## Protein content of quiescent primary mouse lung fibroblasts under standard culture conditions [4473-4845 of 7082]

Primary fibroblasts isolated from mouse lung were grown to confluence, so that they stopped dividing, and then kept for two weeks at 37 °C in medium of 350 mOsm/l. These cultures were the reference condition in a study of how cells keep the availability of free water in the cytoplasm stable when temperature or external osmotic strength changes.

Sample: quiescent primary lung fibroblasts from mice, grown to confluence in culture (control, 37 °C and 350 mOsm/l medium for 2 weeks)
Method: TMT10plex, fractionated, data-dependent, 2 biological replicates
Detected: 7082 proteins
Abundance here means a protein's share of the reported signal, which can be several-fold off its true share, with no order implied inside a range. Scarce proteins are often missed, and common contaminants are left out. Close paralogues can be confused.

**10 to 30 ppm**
gene	protein
3110040N11Rik	UPF0235 protein C15orf40 homolog
Aaas	Aladin
Abca9	ATP-binding cassette sub-family A member 9
Abcg2	Broad substrate specificity ATP-binding cassette transporter ABCG2
Abhd17b	Alpha/beta hydrolase domain-containing protein 17B
Abi2	Abl interactor 2
Abl2	Tyrosine-protein kinase ABL2
Abr	Active breakpoint cluster region-related protein
Acad11	Acyl-CoA dehydrogenase family member 11
Actn3	Alpha-actinin-3
Adamts3	ADAM metallopeptidase with thrombospondin type 1 motif 3
Adcy6	Adenylate cyclase type 6
Adgre5	Adhesion G protein-coupled receptor E5
Agap3	Arf-GAP with GTPase, ANK repeat and PH domain-containing protein 3
Ank3	Ankyrin 3, epithelial
Ankrd13a	Ankyrin repeat domain-containing protein 13A
Ankrd40	Ankyrin repeat domain-containing protein 40
Antxr1	Anthrax toxin receptor 1
Antxr2	Anthrax toxin receptor 2
Apbb1ip	Amyloid beta A4 precursor protein-binding family B member 1-interacting protein
Arhgef10	Rho guanine nucleotide exchange factor 10
Arid5b	AT-rich interactive domain-containing protein 5B
Arrb1	Beta-arrestin-1
Arsk	Arylsulfatase K
Aven	Cell death regulator Aven
B3galt6	Beta-1,3-galactosyltransferase 6
B4galt1	Beta-1,4-galactosyltransferase 1
Banp	Protein BANP
Bcat1	Branched-chain-amino-acid aminotransferase, cytosolic
Bloc1s3	Biogenesis of lysosome-related organelles complex 1 subunit 3
Bltp3a	Bridge-like lipid transfer protein family member 3A
Bmp4	Bone morphogenetic protein 4
Bms1	BMS1 homolog, ribosome assembly protein (Yeast)
Brap	BRCA1-associated protein
Btaf1	B-TFIID TATA-box binding protein associated factor 1
Casp4	Caspase-4
Cblb	E3 ubiquitin-protein ligase CBL-B
Cbx8	Chromobox protein homolog 8
Ccdc134	Coiled-coil domain-containing protein 134
Ccdc167	Coiled-coil domain-containing protein 167
Ccdc92	Coiled-coil domain-containing protein 92
Cd302	CD302 antigen
Cd82	CD82 antigen
Cdipt	CDP-diacylglycerol--inositol 3-phosphatidyltransferase
Cdkn2c	Cyclin-dependent kinase 4 inhibitor C
Cept1	Choline/ethanolaminephosphotransferase 1
Cfap20	Cilia- and flagella-associated protein 20
Chst12	Carbohydrate sulfotransferase 12
Chsy1	Chondroitin sulfate synthase 1
Ciao1	Probable cytosolic iron-sulfur protein assembly protein CIAO1
Clk3	Dual specificity protein kinase CLK3
Clk4	Dual specificity protein kinase CLK4
Cnot2	CCR4-NOT transcription complex subunit 2
Col5a3	Collagen type V alpha 3 chain
Commd2	COMM domain-containing protein 2
Commd6	COMM domain-containing protein 6
Cops7b	COP9 signalosome complex subunit 7b
Coq6	Ubiquinone biosynthesis monooxygenase COQ6, mitochondrial
Cox17	Cytochrome c oxidase copper chaperone
Cox7c	Cytochrome c oxidase subunit 7C, mitochondrial
Cpd	Carboxypeptidase D
Cryl1	Lambda-crystallin homolog
Csdc2	Cold shock domain-containing protein C2
Csgalnact2	Chondroitin sulfate N-acetylgalactosaminyltransferase 2
Cstf2t	Cleavage stimulation factor subunit 2 tau variant
Ctcf	Transcriptional repressor CTCF
Ctu2	Cytoplasmic tRNA 2-thiolation protein 2
Dap3	Small ribosomal subunit protein mS29
Dcakd	Dephospho-CoA kinase domain-containing protein
Dclk1	Dclk1 protein
Dhcr7	7-dehydrocholesterol reductase
Dhrs7b	Dehydrogenase/reductase SDR family member 7B
Dmap1	DNA methyltransferase 1-associated protein 1
Dnajc25	DnaJ homolog subfamily C member 25
Dpcd	Protein DPCD
Dpy30	Protein dpy-30 homolog
Dvl2	Segment polarity protein dishevelled homolog DVL-2
Dym	Dymeclin
Ebag9	Receptor-binding cancer antigen expressed on SiSo cells
Ece1	Endothelin-converting enzyme 1
Efcab14	EF-hand calcium-binding domain-containing protein 14
Ehmt2	Histone-lysine N-methyltransferase EHMT2
Eif4ebp1	Eukaryotic translation initiation factor 4E-binding protein 1
Elp6	Elongator complex protein 6
Endod1	Endonuclease domain-containing 1 protein
Endog	Endonuclease G, mitochondrial
Enpp1	Ectonucleotide pyrophosphatase/phosphodiesterase family member 1
Entpd2	Ectonucleoside triphosphate diphosphohydrolase 2
Erap1	Endoplasmic reticulum aminopeptidase 1
Ercc5	DNA excision repair protein ERCC-5
Ergic2	Endoplasmic reticulum-Golgi intermediate compartment protein 2
Ext1	Exostosin-1
Ext2	Exostosin-2
Fam120c	Constitutive coactivator of PPAR-gamma-like protein 2
Fam168a	Protein FAM168A
Fam177a1	Protein FAM177A1
Fars2	Phenylalanine--tRNA ligase, mitochondrial
Fas	Tumor necrosis factor receptor superfamily member 6
Fbll1	RNA 2'-O-methyltransferase FBLL1
Fbxo22	F-box only protein 22
Fbxo30	F-box only protein 30
Fbxw9	F-box/WD repeat-containing protein 9
Fgfr1	Fibroblast growth factor receptor 1
Fhip1a	FHF complex subunit HOOK-interacting protein 1A
Fkbp1a	Peptidyl-prolyl cis-trans isomerase FKBP1A
Foxp1	Forkhead box protein P1
Fst	Follistatin
Gab2	GRB2-associated-binding protein 2
Gabarapl1	Gamma-aminobutyric acid receptor-associated protein-like 1
Garre1	Granule associated Rac and RHOG effector 1
Gas1	Growth arrest-specific protein 1
Glb1l	Beta-galactosidase-1-like protein
Gnai1	Guanine nucleotide-binding protein G(i) subunit alpha-1
Gng5	Guanine nucleotide-binding protein G(I)/G(S)/G(O) subunit gamma-5
Gopc	Golgi-associated PDZ and coiled-coil motif-containing protein
Gpatch8	G patch domain-containing protein 8
Gramd4	GRAM domain-containing protein 4
Gtf2f1	General transcription factor IIF subunit 1
Gtf2h1	General transcription factor IIH subunit 1
Gtf2h2	General transcription factor IIH subunit 2
H2rsp	HAI-2 related small peptide
Hbegf	Proheparin-binding EGF-like growth factor
Hdac10	Polyamine deacetylase HDAC10
Hdac3	Histone deacetylase 3
Hdac5	Histone deacetylase 5
Hdgfl2	Hepatoma-derived growth factor-related protein 2
Hdgfl3	Hepatoma-derived growth factor-related protein 3
Hectd4	HECT domain E3 ubiquitin protein ligase 4
Hmgb3	High mobility group protein B3
Hs3st1	Heparan sulfate glucosamine 3-O-sulfotransferase 1
Hsd17b7	3-keto-steroid reductase/17-beta-hydroxysteroid dehydrogenase 7
Hsd17b8	(3R)-3-hydroxyacyl-CoA dehydrogenase
Hydin	Hydrocephalus-inducing protein
Ift22	Intraflagellar transport protein 22 homolog
Impa2	Inositol monophosphatase 2
Ing1	Inhibitor of growth protein 1
Inpp4a	Inositol polyphosphate-4-phosphatase type I A
Insr	Insulin receptor
Ints2	Integrator complex subunit 2
Ints6	Integrator complex subunit 6
Ints7	Integrator complex subunit 7
Iqcb1	IQ calmodulin-binding motif-containing protein 1
Itfg1	T-cell immunomodulatory protein
Itga2	Integrin alpha-2
Itpkb	Kinase
Itprip	Inositol 1,4,5-trisphosphate receptor-interacting protein
Junb	Transcription factor JunB
Jund	Transcription factor JunD
Katnal1	Katanin p60 ATPase-containing subunit A-like 1
Kcmf1	E3 ubiquitin-protein ligase KCMF1
Kctd3	BTB/POZ domain-containing protein KCTD3
Kdm3a	Lysine-specific demethylase 3A
Keap1	Kelch-like ECH-associated protein 1
Khnyn	Protein KHNYN
Layn	Layilin
Lgalsl	Galectin-related protein
LOC72520	LOC72520 protein
Lpcat1	Lysophosphatidylcholine acyltransferase 1
Lrrk1	Leucine-rich repeat serine/threonine-protein kinase 1
Lsm12	Protein LSM12
Lsm8	U6 snRNA-associated Sm-like protein LSm8
Lyar	Cell growth-regulating nucleolar protein
Lyn	Tyrosine-protein kinase Lyn
Lyrm4	LYR motif-containing protein 4
Maff	Transcription factor MafF
Map1lc3a	Microtubule-associated protein 1 light chain 3 alpha
Map3k4	Mitogen-activated protein kinase kinase kinase 4
Mapk13	Mitogen-activated protein kinase 13
Mboat7	Membrane-bound acylglycerophosphatidylinositol O-acyltransferase MBOAT7
Mcm3ap	Germinal-center associated nuclear protein
Mcm4	DNA replication licensing factor MCM4
Mcur1	Mitochondrial calcium uniporter regulator 1
Med14	Mediator of RNA polymerase II transcription subunit 14
Med18	Mediator of RNA polymerase II transcription subunit 18
Med28	Mediator of RNA polymerase II transcription subunit 28
Med8	Mediator of RNA polymerase II transcription subunit 8
Mettl27	Methyltransferase like 27
Mfsd3	Major facilitator superfamily domain-containing protein 3
Micu1	Calcium uptake protein 1, mitochondrial
Mkrn2	E3 ubiquitin-protein ligase makorin-2
Mlst8	Target of rapamycin complex subunit LST8
Mmab	Corrinoid adenosyltransferase MMAB
Mocs2	Molybdopterin synthase catalytic subunit
Morf4l2	Mortality factor 4-like protein 2
Mphosph8	M-phase phosphoprotein 8
Mrpl13	Large ribosomal subunit protein uL13m
Mrpl16	Large ribosomal subunit protein uL16m
Mrpl23	Large ribosomal subunit protein uL23m
Mrpl3	Large ribosomal subunit protein uL3m
Mrps16	Small ribosomal subunit protein bS16m
Mrps5	Small ribosomal subunit protein uS5m
Mrps6	Small ribosomal subunit protein bS6m
Msra	Mitochondrial peptide methionine sulfoxide reductase
Mta3	Metastasis-associated protein MTA3
Mvk	Mevalonate kinase
Nanp	N-acylneuraminate-9-phosphatase
Ncapg	Non-SMC condensin I complex, subunit G
Ncoa2	Nuclear receptor coactivator 2
Ndufb6	NADH dehydrogenase [ubiquinone] 1 beta subcomplex subunit 6
Ndufb8	NADH dehydrogenase [ubiquinone] 1 beta subcomplex subunit 8, mitochondrial
Nebl	LIM zinc-binding domain-containing Nebulette
Necap1	Adaptin ear-binding coat-associated protein 1
Neu1	Sialidase-1
Nfxl1	Nuclear transcription factor, X-box binding-like 1
Nfyc	Nuclear transcription factor Y subunit gamma
Ninj1	Ninjurin-1
Nme7	Nucleoside diphosphate kinase homolog 7
Nmi	N-myc-interactor
Nmnat3	Nicotinamide/nicotinic acid mononucleotide adenylyltransferase 3
Noc3l	Nucleolar complex protein 3 homolog
Nol10	Nucleolar protein 10
Nol11	Nucleolar protein 11
Nop16	Nucleolar protein 16
Nptn	Neuroplastin
Nras	GTPase NRas
Nrp2	Neuropilin-2
Nsrp1	Nuclear speckle splicing regulatory protein 1
Nt5dc1	5'-nucleotidase domain-containing protein 1
Nudt19	Acyl-coenzyme A diphosphatase NUDT19
Nudt7	Peroxisomal coenzyme A diphosphatase NUDT7
Oscp1	Protein OSCP1
Pan3	PAN2-PAN3 deadenylation complex subunit Pan3
Parp10	Protein mono-ADP-ribosyltransferase PARP10
Parp2	Poly [ADP-ribose] polymerase 2
Pcbp3	Poly(rC)-binding protein 3
Pcdhb20	Protocadherin beta 20
Pcdhgb2	Protocadherin gamma B2
Pcif1	mRNA (2'-O-methyladenosine-N(6)-)-methyltransferase
Pcm1	Pericentriolar material 1 protein
Pdp1	[Pyruvate dehydrogenase [acetyl-transferring]]-phosphatase 1, mitochondrial
Pdpn	Podoplanin
Pdzd2	PDZ domain-containing protein 2
Pex11b	Peroxisomal membrane protein 11B
Phax	Phosphorylated adapter RNA export protein
Phf2	Lysine-specific demethylase PHF2
Phip	PH-interacting protein
Pias2	E3 SUMO-protein ligase PIAS2
Pkhd1l1	Fibrocystin-L
Plcb4	Phosphoinositide phospholipase C
Pld1	Phospholipase D1
Plekha1	Pleckstrin homology domain-containing family A member 1
Plpp3	Phospholipid phosphatase 3
Polr1a	DNA-directed RNA polymerase I subunit RPA1
Polr2j	DNA-directed RNA polymerase II subunit RPB11
Pon1	Serum paraoxonase/arylesterase 1
Ppil4	Peptidyl-prolyl cis-trans isomerase-like 4
Ppp1r11	E3 ubiquitin-protein ligase PPP1R11
Ppp6r2	Serine/threonine-protein phosphatase 6 regulatory subunit 2
Prc1	Protein regulator of cytokinesis 1
Prkaca	cAMP-dependent protein kinase catalytic subunit alpha
Prkci	Protein kinase C iota type
Prorp	Mitochondrial ribonuclease P catalytic subunit
Prps2	Ribose-phosphate pyrophosphokinase 2
Psmg4	Proteasome assembly chaperone 4
Pten	Phosphatidylinositol 3,4,5-trisphosphate 3-phosphatase and dual-specificity protein phosphatase PTEN
Ptp4a2	Protein tyrosine phosphatase type IVA 2
Q922M7	Ashwin
Rab11fip2	Rab11 family-interacting protein 2
Rab24	Ras-related protein Rab-24
Rabgap1l	Rab GTPase-activating protein 1-like
Raet1e	Retinoic acid early-inducible protein 1-epsilon
Rassf5	Ras association domain-containing protein 5
Rassf8	Ras association domain-containing protein 8
Rbm15b	Putative RNA-binding protein 15B
Rbx1	E3 ubiquitin-protein ligase RBX1
Rc3h1	Roquin-1
Rcbtb1	RCC1 and BTB domain-containing protein 1
Rcl1	RNA 3'-terminal phosphate cyclase-like protein
Rfc3	Replication factor C subunit 3
Rfx1	MHC class II regulatory factor RFX1
Rgl2	Ral guanine nucleotide dissociation stimulator-like 2
Rhot2	Mitochondrial Rho GTPase 2
Ring1	E3 ubiquitin-protein ligase RING1
Rnf214	RING finger protein 214
Romo1	Reactive oxygen species modulator 1
Rpl29	Large ribosomal subunit protein eL29
Rpl7l1	Large ribosomal subunit protein uL30-like 1
Rpp30	Ribonuclease P protein subunit p30
Rps29	Small ribosomal subunit protein uS14
Rrs1	Ribosome biogenesis regulatory protein homolog
Rufy2	RUN and FYVE domain-containing protein 2
Rusc2	AP-4 complex accessory subunit RUSC2
Sdhaf4	Succinate dehydrogenase assembly factor 4, mitochondrial
Sec61a2	Protein transport protein Sec61 subunit alpha isoform 2
Selenos	Selenoprotein S
Selenot	Thioredoxin reductase-like selenoprotein T
Serpini1	Neuroserpin
Sestd1	SEC14 domain and spectrin repeat-containing protein 1
Sf3b5	Splicing factor 3B subunit 5
Sgpp1	Sphingosine-1-phosphate phosphatase 1
Sh2b1	SH2B adapter protein 1
Sh3bgrl2	SH3 domain-binding glutamic acid-rich-like protein 2
Sipa1l3	Signal-induced proliferation-associated 1-like protein 3
Sirt5	NAD-dependent protein deacylase sirtuin-5, mitochondrial
Slc15a4	Solute carrier family 15 member 4
Slc20a2	Sodium-dependent phosphate transporter 2
Slc43a3	Equilibrative nucleobase transporter 1
Slc7a2	Cationic amino acid transporter 2
Slc8a1	Sodium/calcium exchanger 1
Slpi	Antileukoproteinase
Smad2	Mothers against decapentaplegic homolog 2
Smap2	Stromal membrane-associated protein 2
Smcr8	Guanine nucleotide exchange protein SMCR8
Smg9	Nonsense-mediated mRNA decay factor SMG9
Snx21	Sorting nexin-21
Snx8	Sorting nexin-8
Sphk2	Sphingosine kinase 2
Sptlc1	Serine palmitoyltransferase 1
Srxn1	Sulfiredoxin-1
Ss18	Protein SSXT
Ssc5d	Soluble scavenger receptor cysteine-rich domain-containing protein SSC5D
Stat6	Signal transducer and transcription activator 6
Stk25	Serine/threonine-protein kinase 25
Stx16	Syntaxin-16
Stxbp4	Syntaxin-binding protein 4
Sypl1	Synaptophysin-like protein 1
Tab1	TGF-beta-activated kinase 1 and MAP3K7-binding protein 1
Tacc3	Transforming acidic coiled-coil-containing protein 3
Tango2	Transport and Golgi organization 2 homolog
Tapt1	Transmembrane anterior posterior transformation protein 1
Tars3	Threonine--tRNA ligase 2, cytoplasmic
Tasor	Protein TASOR
Tax1bp3	Tax1-binding protein 3
Tbcc	Tubulin-specific chaperone C
Tdrd3	Tudor domain-containing protein 3
Thoc3	THO complex subunit 3
Timm21	Mitochondrial import inner membrane translocase subunit Tim21
Tk2	Thymidine kinase 2, mitochondrial
Tle1	Transducin-like enhancer protein 1
Tmem168	Transmembrane protein 168
Tmem65	Transmembrane protein 65
Tmem68	DGAT1/2-independent enzyme synthesizing storage lipids
Tns2	Tensin-2
Tom1l1	TOM1-like protein 1
Tomm5	Mitochondrial import receptor subunit TOM5 homolog
Tor2a	Torsin-2A
Tprkb	EKC/KEOPS complex subunit Tprkb
Tpst2	Protein-tyrosine sulfotransferase 2
Tram2	Translocating chain-associated membrane protein 2
Trank1	TPR and ankyrin repeat-containing protein 1
Trappc2l	Trafficking protein particle complex subunit 2-like protein
Trim2	Tripartite motif-containing protein 2
Trim59	Tripartite motif-containing protein 59
Trmt44	Probable tRNA (uracil-O(2)-)-methyltransferase
Tsc1	Hamartin
Tspan9	Tetraspanin-9
Ttc9	Tetratricopeptide repeat protein 9A
Ttf2	Transcription termination factor 2
Twsg1	Twisted gastrulation protein homolog 1
Txnrd2	Thioredoxin reductase 2, mitochondrial
Ube2b	Ubiquitin-conjugating enzyme E2 B
Ubr7	Putative E3 ubiquitin-protein ligase UBR7
Ubtd2	Ubiquitin domain-containing protein 2
Ubxn6	UBX domain-containing protein 6
Uqcc1	Ubiquinol-cytochrome c reductase complex assembly factor 1
Urb1	Nucleolar pre-ribosomal-associated protein 1
Use1	Vesicle transport protein USE1
Usp3	Ubiquitin carboxyl-terminal hydrolase 3
Utp11	Probable U3 small nucleolar RNA-associated protein 11
Utp14a	U3 small nucleolar RNA-associated protein 14 homolog A
Utp3	Something about silencing protein 10
Vps8	Vacuolar protein sorting-associated protein 8 homolog
Wdr54	WD repeat-containing protein 54
Wdr59	GATOR2 complex protein WDR59
Wdr6	tRNA (34-2'-O)-methyltransferase regulator WDR6
Wdr74	WD repeat-containing protein 74
Wdsub1	WD repeat, SAM and U-box domain-containing protein 1
Wipf1	WAS/WASL-interacting protein family member 1
Wnt11	Protein Wnt-11
Yif1a	Protein YIF1A
Zc3h4	Zinc finger CCCH domain-containing protein 4
Zfyve16	Zinc finger FYVE domain-containing protein 16
Zfyve26	Zinc finger FYVE domain-containing protein 26